Equus caballus MRPL27 mitochondrial ribosomal protein L27

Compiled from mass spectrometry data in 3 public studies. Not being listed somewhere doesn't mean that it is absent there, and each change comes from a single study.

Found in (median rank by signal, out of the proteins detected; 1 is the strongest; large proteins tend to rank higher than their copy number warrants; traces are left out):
- left ventricle [no. 1300 of 3600 (2 studies, 950 to 1700)]
- left atrium [no. 1400 of 3100 (3 studies, 1100 to 1900)]
- right atrium [no. 1600 of 3900 (2 studies, 1200 to 2000)]
- right ventricle [no. 1900 of 4600 (1 study)]